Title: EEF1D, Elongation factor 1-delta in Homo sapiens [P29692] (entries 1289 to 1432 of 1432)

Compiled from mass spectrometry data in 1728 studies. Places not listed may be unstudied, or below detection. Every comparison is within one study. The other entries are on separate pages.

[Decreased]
• 5 uM brequinar (7 days) vs DMSO [human PaTu-8902 pancreatic cancer cells]: 1.9x (n=3)
• PC3 prostate cancer cells vs benign RWPE-1 cells, both in MEM [human PC3 prostate cancer cells vs human RWPE-1 benign prostate epithelial cells]: 1.7x (n=3)
• signet ring carcinoma cells vs non-cancerous epithelial cells [laser-microdissected cells from formalin-fixed prostate tissue of a patient with signet ring cell carcinoma]: 2.1x (n=3)
• erythrocytes vs circulating reticulocytes [human erythrocytes isolated from peripheral blood vs human circulating reticulocytes isolated from peripheral blood]: 35x (n=4)
• day 8 vs day 0 of neuronal induction, 2D culture [human ReNcell neural stem cells differentiated into neurons]: 1.4x (n=2)
• day 18 vs day 0 of neuronal induction, 2D culture [human ReNcell neural stem cells differentiated into neurons]: 1.5x (n=2)
• day 8 vs day 0 of neuronal induction, 3D culture [human ReNcell neural stem cells differentiated into neurons]: 1.5x (n=2)
• day 18 vs day 0 of neuronal induction, 3D culture [human ReNcell neural stem cells differentiated into neurons]: 2x (n=2)
• differentiated vs undifferentiated, wild type [human SH-SY5Y neuroblastoma cells]: 1.8x (n=3)
• retinoic acid in 10% FBS for 6 days vs undifferentiated [human SH-SY5Y neuroblastoma cells]: 1.5x (n=3)
• retinoic acid in 3% FBS for 6 days vs undifferentiated [human SH-SY5Y neuroblastoma cells]: 1.5x (n=3)
• 2 days after wounding vs 1 day after wounding [full-thickness skin biopsies from leg wounds of healthy older adults]: 1.6x (n=14)
• periprosthetic joint infection vs non-infectious arthroplasty failure [sonicate fluid from arthroplasty components removed at revision surgery from people]: 1.8x (n=24)
• hypoxia vs normoxia, both at pH 7.4 [human SW1222 colorectal cancer cells]: 2x (n=3)
• oxaliplatin vs untreated, both with scramble siRNA [human SW620 colorectal cancer cells]: 2.4x (n=3)
• oxaliplatin vs untreated, both with OGT knockdown [human SW620 colorectal cancer cells]: 2.5x (n=3)
• PMA (24 h) vs untreated [human wild-type THP-1 cells]: 1.7x (n=4)
• DON vs untreated [human U1 promonocytic cells latently infected with HIV-1]: 1.3x (n=3)
• DON plus prostratin vs untreated [human U1 promonocytic cells latently infected with HIV-1]: 1.4x (n=3)
• U266 EVs vs MM.1s EVs [extracellular vesicles from human U266 multiple myeloma cells vs extracellular vesicles from human MM.1s multiple myeloma cells]: 3x (n=3)

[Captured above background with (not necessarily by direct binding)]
• ILS-1 probe vs DMSO [avidin pull-downs of the soluble fraction from human A549 cells]: 2.2x (n=6)
• PLIN1-APEX2 labeling vs negative control without H2O2, both with forskolin [neutravidin pull-downs of biotinylated proteins from human adipocytes differentiated in culture from adipose-derived progenitor cells]: quantified only in PLIN1 Fsk (n=3)
• IL-12alpha co-IP vs empty vector, both UV-irradiated [co-immunoprecipitates from transfected human cells]: 3.2x (n=3)
• IL-23alpha co-IP vs empty vector, both UV-irradiated [co-immunoprecipitates from transfected human cells]: 4.2x (n=3)
• APEX-KCNK3 pull-down vs YFP or empty-vector control [streptavidin pull-downs of biotinylated proteins from human cells expressing APEX constructs]: quantified only in APEX-KCNK3 (n=3)
• furan-biotin BF6 with NBS oxidation vs DMSO only [avidin pull-downs from cultured human epithelial cells surface-labelled on ice]: quantified only in BF6 + NBS (n=3)
• PIH1D1 BioID vs EGFP BioID, starvation [streptavidin pull-downs of BioID-labelled proteins from human Flp-In T-REx 293 cells]: 2x (n=3)
• V5-MOSPD2 pull-down vs untagged control pull-down [anti-V5 nanobody pull-downs from Toxoplasma gondii ME49-infected human foreskin fibroblasts]: quantified only in V5-MOSPD2 bait (n=2)
• anti-Protrudin immunoprecipitation vs no-antibody control [immunoprecipitates from DSP-crosslinked human HCT116 cells]: 2.6x (n=3)
• CPOX-HA pull-down vs mock [anti-HA pull-downs from human HEK293 cells]: 3.2x (n=4)
• anti-CCT3 IP vs mock IgG IP, cytoplasmic fraction [pull-downs from the cytoplasmic fraction of DSP-crosslinked human HEK293-F cells]: 2.5x (n=4)
• APEX2-SEC12 vs APEX2 alone, in parental cells [human 293T cells expressing APEX2 alone or APEX2-tagged ER exit site components]: 6.7x (n=4)
• APEX2-SEC13 vs APEX2 alone, in parental cells [human 293T cells expressing APEX2 alone or APEX2-tagged ER exit site components]: 8.7x (n=4)
• APEX2-SEC23B vs APEX2 alone, in parental cells [human 293T cells expressing APEX2 alone or APEX2-tagged ER exit site components]: 5.2x (n=4)
• APEX2-SEC24A vs APEX2 alone, in parental cells [human 293T cells expressing APEX2 alone or APEX2-tagged ER exit site components]: 5.7x (n=4); this study has 8 more such comparisons
• APEX2-HspB2 with equimolar HspB3 vs APEX2-NLS control [streptavidin pull-downs of biotinylated proteins from human HEK293T cells]: 3.7x (n=2)
• FLAG-YARS1 pull-down vs FLAG tag alone [anti-FLAG pull-downs from human HEK293T cells transfected with FLAG-tagged YARS1 vs anti-FLAG pull-downs from human HEK293T cells transfected with FLAG tag only]: 6.4x (n=3)
• anti-GFP vs anti-IgG pull-down, cells expressing GFP [immunoprecipitates from human HEK293T cells]: 2.5x (n=3)
• AKAP2 pull-down vs empty vector pull-down [Strep-Tactin pull-downs from human HEK293T cells]: 3.4x (n=3)
• anti-HIC1 pull-down vs IgG control pull-down at 24 h [induced regulatory T cells differentiated in culture from human umbilical cord blood CD4+ T cells]: 69x (n=9)
• HSP27 immunoprecipitation vs beads-only control [anti-HSP27 immunoprecipitations from human LNCaP prostate cancer cells]: 2.1x (n=3)
• IFNAR1-TurboID vs Lyn11-GFP-TurboID, both with IFN-α2 for 20 min [streptavidin pull-downs of biotinylated proteins from human MRC-5/hTERT lung fibroblasts expressing TurboID fusions]: quantified only in IFNAR1 20 min (n=3)
• IFNAR1-TurboID vs Lyn11-GFP-TurboID, both with IFN-α2 for 60 min [streptavidin pull-downs of biotinylated proteins from human MRC-5/hTERT lung fibroblasts expressing TurboID fusions]: quantified only in IFNAR1 60 min (n=3)
• IFNAR2-TurboID vs Lyn11-GFP-TurboID, no IFN-α2 [streptavidin pull-downs of biotinylated proteins from human MRC-5/hTERT lung fibroblasts expressing TurboID fusions]: quantified only in IFNAR2 0 min (n=3)
• IFNAR2-TurboID vs Lyn11-GFP-TurboID, both with IFN-α2 for 20 min [streptavidin pull-downs of biotinylated proteins from human MRC-5/hTERT lung fibroblasts expressing TurboID fusions]: quantified only in IFNAR2 20 min (n=3)
• IFNAR2-TurboID vs Lyn11-GFP-TurboID, both with IFN-α2 for 60 min [streptavidin pull-downs of biotinylated proteins from human MRC-5/hTERT lung fibroblasts expressing TurboID fusions]: quantified only in IFNAR2 60 min (n=3)
• surface biotinylation pull-down vs non-biotinylated control [KMT2A-rearranged B-cell precursor acute lymphoblastic leukemia patient-derived xenograft cells isolated from spleens of NSG mice]: 3.5x (n=11)
• APEX2-CCNF biotinylation with biotin-phenol vs without biotin-phenol [streptavidin pull-downs from human SH-SY5Y cells stably expressing myc-APEX2-CCNF]: 5.7x (n=3)
• HA-NPHP4 wild-type pull-down vs HA-GFP alone [anti-HA pull-downs from human SK-N-BE2 neuroblastoma cells expressing HA-tagged proteins]: 3.3x (n=4)
• HA-NPHP4 S862N pull-down vs HA-GFP alone [anti-HA pull-downs from human SK-N-BE2 neuroblastoma cells expressing HA-tagged proteins]: 3x (n=4)
• anti-phospho-STAT3 (Y705) pull-down vs IgG control pull-down, scrambled siRNA [pull-downs from human primary CD4+ T cells differentiated in culture into Th17 cells]: quantified only in Scrambled pSTAT3 (n=4)
• poly(I:C) vs poly(C) [nucleic acid affinity pull-downs from lysates of human THP-1 cells]: 9.7x (n=4)
• anti-ZNF768 antibody pull-down vs anti-Pes1 control antibody pull-down [anti-immunoprecipitates from human U2OS cells]: 2.8x (n=3)

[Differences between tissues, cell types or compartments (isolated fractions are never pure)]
• anion exchange late peak vs protein extract [guanidine-HCl extracts of thoracic aortic aneurysm tissue from patients]: 2.8x higher (n=3)
• anion exchange early peak vs protein extract [guanidine-HCl extracts of thoracic aortic aneurysm tissue from patients]: 6.7x higher (n=3)
• anion exchange late peak vs early peak [guanidine-HCl extracts of thoracic aortic aneurysm tissue from patients]: 2.2x lower (n=3)
• heparin cation exchange peak vs protein extract [guanidine-HCl extracts of thoracic aortic aneurysm tissue from patients]: 35x lower (n=4)
• immune-enriched vs tumor-enriched cellular neighborhood [archival FFPE triple-negative breast cancer tissue, laser-microdissected cellular neighborhoods]: 1.6x lower (n=4)
• nucleus vs cytosol, resting cells [Homo sapiens CD4+ T cells]: 2.7x lower (n=3)
• membrane/organelle fraction vs cytosol, resting cells [Homo sapiens CD4+ T cells]: 2.3x lower (n=3)
• cortical plate vs ventricular zone [microdissected layers of human developing neocortex]: 2.1x lower (n=4, technical repeats)
• nucleus vs cytoplasm in mock-infected cells [Homo sapiens cultured cells]: 2.4x lower (n=4)
• dorsal subventricular zone vs cerebral cortex [formalin-fixed paraffin-embedded mid-gestation human fetal brain tissue (14-16 gestational weeks)]: 2.1x higher (n=6)
• fibroblasts vs embryonic stem cells [Homo sapiens]: 1.7x higher (n=3)
• fibroblasts vs iPSCs [Homo sapiens]: 1.4x higher (n=3)
• foreskin fibroblasts vs H9 embryonic stem cells [Homo sapiens]: 1.3x higher (n=3)
• nuclear vs cytoplasmic fraction, mock-infected [Homo sapiens foreskin fibroblasts]: 8.6x lower (n=3)
• tumor cell regions vs cancer-associated fibroblast regions [Homo sapiens]: 2.3x higher (n=3)
• HBMEC/ciB vs hCMEC/D3 plasma membrane [Homo sapiens plasma membrane]: 1.9x higher (n=3)
• nuclear fraction vs cytoplasmic fraction [Homo sapiens HEK293F cells]: 3.3x lower (n=4)
• HepG2 cells vs PH5CH hepatocytes [Homo sapiens]: 2.6x lower (n=3)
• HT-29 cells vs iPSCs [Homo sapiens]: 1.3x higher (n=3)
• hiPS cells vs HEK293 cells, both carrying inducible KRAB-dCas9 [Homo sapiens]: 1.6x higher (n=3)
• blood vessels vs alveoli [laser-microdissected formalin-fixed paraffin-embedded lung sections from people with idiopathic pulmonary fibrosis]: 2.1x lower (n=3)
• MCF-7 vs HEK293 cells [Homo sapiens]: 1.6x higher (n=3)
• hSYN1::dTomato+ neurons vs SOX2::EGFP+ progenitors at day 40 [Homo sapiens]: 1.6x lower (n=3)
• hSYN1::dTomato+ neurons vs SOX2::EGFP+ progenitors at day 120 [Homo sapiens]: 1.3x lower (n=3)
• islets vs exocrine tissue, non-pregnant [Homo sapiens]: 2.5x lower (n=6)
• stroma vs tumor epithelium [Homo sapiens]: 1.6x lower (n=15)
• PC3 vs 22RV1 cells, both vehicle controls in full medium [Homo sapiens]: 4.4x higher (n=2)
• RKO cells vs iPSCs [Homo sapiens]: 1.7x higher (n=3)
• subacromial bursa vs supraspinatus tendon [Homo sapiens]: 2.1x lower (n=7)
• small extracellular vesicles vs cell lysate [human SW480 colorectal cancer cells]: 5.8x lower (n=3)
• large extracellular vesicles vs cell lysate [human SW480 colorectal cancer cells]: 3.9x lower (n=3)
• small membrane-bound remnants vs cell lysate [human SW480 colorectal cancer cells]: 1.8x lower (n=3)
• small extracellular vesicles vs cell lysate [human SW620 colorectal cancer cells]: 14x lower (n=3)
• large extracellular vesicles vs cell lysate [human SW620 colorectal cancer cells]: 4.7x lower (n=3)
• extruded nanovesicles vs whole cell lysate [Homo sapiens trophectoderm stem cells]: 4.7x lower (n=5)
• extracellular vesicles vs whole cell lysate [Homo sapiens trophectoderm stem cells]: 4.7x lower (n=6)
• white matter vs cortex in control brain [laser-microdissected formalin-fixed post-mortem human brain tissue]: 1.6x higher (n=3)

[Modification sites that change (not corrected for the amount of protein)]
• K143 acetylation (P29692): HDAC3 knockout with catalytically inactive HDAC3 vs wild type [human HAP1 cells]: 1.3x higher (n=3)
• K143 acetylation (P29692): KANSL2 knockout vs wild type [human JJN3 multiple myeloma cells]: 1.4x higher (n=4)
• K15 acetylation (P29692): HDAC3 knockout with catalytically inactive HDAC3 vs wild type [human HAP1 cells]: 1.4x lower (n=3)
• S119 phosphorylation (P29692): vincristine vs untreated [human BE(2)-C MYCN-amplified neuroblastoma cells]: 4.9x higher (n=3)
• S133 phosphorylation (P29692): CT45 siRNA vs control siRNA, untreated [human 59M ovarian cancer cells]: 1.8x lower (n=4)
• S133 phosphorylation (P29692): CT45 siRNA vs control siRNA, carboplatin [human 59M ovarian cancer cells]: 1.9x lower (n=4)
• S133 phosphorylation (P29692): CRP-XL (10 µg/ml, 5 min) vs resting [washed blood platelets from healthy adult volunteers]: 1.3x lower (n=5)
• S133 phosphorylation (P29692): monkeypox virus infection (24 h) vs mock [human foreskin fibroblast HFF-1 cells]: 1.8x lower (n=5)
• S133 phosphorylation (P29692): cardiac progenitor cell EVs (30 min) vs PBS [human HMEC-1 microvascular endothelial cells]: 1.5x lower (n=3)
• S133 phosphorylation (P29692): activation for 15 min vs unstimulated [human Jurkat T cells]: 2.8x higher (n=3)
• S133 phosphorylation (P29692): activation for 6 h vs unstimulated [human Jurkat T cells]: 2.4x higher (n=3)
• S133 phosphorylation (P29692): activation for 18 h vs unstimulated [human Jurkat T cells]: 1.9x higher (n=3)
• S133 phosphorylation (P29692): MRTX1257 (24 h) vs DMSO [human MIA PaCa-2 pancreatic cancer cells]: 1.4x lower (n=4)
• S133 phosphorylation (P29692): cisplatin for 24 h vs untreated, V5-CT45 cells [human OVCAR5 ovarian cancer cells]: 2.5x lower (n=4)
• S133 phosphorylation (P29692): DYRK1B-SFB overexpression (doxycycline, 36 h) vs DYRK1B control line [human RPE1 epithelial cells]: 1.5x lower (n=2)
• S133 phosphorylation (P29692): differentiated adipocytes (solvent) vs preadipocytes [differentiated human SGBS adipocytes at day 12 vs human SGBS preadipocytes]: 61x lower (n=4)
• S133 phosphorylation (P29692): 4 days vs 0 min of differentiation [human pluripotent stem cells differentiating into cerebral organoids]: 1.3x lower (n=4)
• S133 phosphorylation (P29692): 8 days vs 0 min of differentiation [human pluripotent stem cells differentiating into cerebral organoids]: 1.4x lower (n=4)
• S133 phosphorylation (P29692): MRTX1257 (72 h) vs DMSO [human SW837 colorectal cancer cells]: 1.7x lower (n=4)
• S162 phosphorylation (P29692): bFGF (50 ng/ml, 5 min) vs PBS, both with Prostetin pretreatment [human D425 medulloblastoma cells]: 1.4x lower (n=3)
• S162 phosphorylation (P29692): MRTX1257 (72 h) vs DMSO [human NCI-H358 lung cancer cells]: 1.3x lower (n=4)
• S162 phosphorylation (P29692): activation for 6 h vs unstimulated [human Jurkat T cells]: 3.2x lower (n=3)
• S162 phosphorylation (P29692): okadaic acid vs untreated [human retinal pigment epithelial cells]: 1.5x lower (n=3)
• S162 phosphorylation (P29692): DYRK1B-SFB overexpression (doxycycline, 36 h) vs DYRK1B control line [human RPE1 epithelial cells]: 4.2x higher (n=2)
• S162 phosphorylation (P29692): 2 µM rosiglitazone vs solvent control [differentiated human SGBS adipocytes at day 12]: 1.5x higher (n=4)
• S162 phosphorylation (P29692): differentiated adipocytes (solvent) vs preadipocytes [differentiated human SGBS adipocytes at day 12 vs human SGBS preadipocytes]: 1.8x lower (n=4)
• S162 phosphorylation (P29692): MRTX1257 (24 h) vs DMSO [human SW837 colorectal cancer cells]: 1.3x lower (n=4)
• S162 phosphorylation (P29692): MRTX1257 (72 h) vs DMSO [human SW837 colorectal cancer cells]: 2.6x lower (n=4)
• S197 phosphorylation (P29692): 30 min anti-IgM stimulation vs unstimulated, both with DMSO solvent [human BL-2 Burkitt lymphoma cells]: 1.6x higher (n=2)
• S37 phosphorylation (P29692): vvDD-IL2 vaccinia virus infection vs mock [human PANC-1 pancreatic carcinoma cells]: 2.3x higher (n=4)
• S60 phosphorylation (P29692): 10% serum (10 min) vs untreated [human HaCaT cells]: 66x higher (n=4)
• S60 phosphorylation (P29692): 10% serum (10 min) vs untreated [human ML-1 cells]: 2.1x higher (n=4)
• S60 phosphorylation (P29692): cisplatin for 24 h vs untreated, V5 control cells [human OVCAR5 ovarian cancer cells]: 2.1x lower (n=4)
• S60 phosphorylation (P29692): cisplatin for 24 h vs untreated, V5-CT45 cells [human OVCAR5 ovarian cancer cells]: 3.8x lower (n=4)
• S60 phosphorylation (P29692): 2 µM rosiglitazone vs solvent control [differentiated human SGBS adipocytes at day 12]: quantified only in solvent (n=4)
• S64 phosphorylation (P29692): cisplatin for 24 h vs untreated, V5 control cells [human OVCAR5 ovarian cancer cells]: 2.1x lower (n=4)
• S64 phosphorylation (P29692): cisplatin for 24 h vs untreated, V5-CT45 cells [human OVCAR5 ovarian cancer cells]: 2.6x lower (n=4)
• S70 phosphorylation (P29692): monkeypox virus infection (24 h) vs mock [human foreskin fibroblast HFF-1 cells]: quantified only in MPXV 24 h (n=5)
• S70 phosphorylation (P29692): 2 µM rosiglitazone vs solvent control [differentiated human SGBS adipocytes at day 12]: 3.4x lower (n=4)
• S70 phosphorylation (P29692): differentiated adipocytes (solvent) vs preadipocytes [differentiated human SGBS adipocytes at day 12 vs human SGBS preadipocytes]: 2.6x higher (n=4)
• S74 phosphorylation (P29692): 2 µM rosiglitazone vs solvent control [differentiated human SGBS adipocytes at day 12]: 2.8x higher (n=4)
• S86 phosphorylation (P29692): 10% serum (10 min) vs untreated [human cardiac myocytes (HCM) in culture]: 1.6x higher (n=4)
• S86 phosphorylation (P29692): Salmonella infection (30 min) vs uninfected [human HCT116 cells]: 2x higher (n=3)
• S86 phosphorylation (P29692): Salmonella infection (2 h) vs uninfected [human HCT116 cells]: 3.1x higher (n=3)
• S86 phosphorylation (P29692): okadaic acid vs untreated [human retinal pigment epithelial cells]: 1.4x higher (n=3)
• T129 phosphorylation (P29692): cisplatin for 24 h vs untreated, V5-CT45 cells [human OVCAR5 ovarian cancer cells]: 2.4x lower (n=4)
• T147 phosphorylation (P29692): hypoxia and glucose deprivation vs normoxia and glucose-replete [human 5637 bladder cancer cells]: 2.3x lower (n=3)
• T147 phosphorylation (P29692): 2 µM rosiglitazone vs solvent control [differentiated human SGBS adipocytes at day 12]: 4.1x higher (n=4)
• T147 phosphorylation (P29692): differentiated adipocytes (solvent) vs preadipocytes [differentiated human SGBS adipocytes at day 12 vs human SGBS preadipocytes]: 4.2x lower (n=4)
• T147 phosphorylation (P29692): SCF (30 min) vs untreated [human skin-derived mast cells cultured from skin]: 1.7x lower (n=3)
• T147 phosphorylation (P29692): SCF (30 min) vs untreated [human skin-derived mast cells cultured from foreskin tissue]: 1.7x lower (n=3)
• T73 phosphorylation (P29692): 2 µM rosiglitazone vs solvent control [differentiated human SGBS adipocytes at day 12]: 2x lower (n=4)
• T73 phosphorylation (P29692): differentiated adipocytes (solvent) vs preadipocytes [differentiated human SGBS adipocytes at day 12 vs human SGBS preadipocytes]: 2.8x higher (n=4)
• Y182 phosphorylation (P29692): 30 min anti-IgM stimulation vs unstimulated, both with DMSO solvent [human BL-2 Burkitt lymphoma cells]: 5.3x higher (n=2)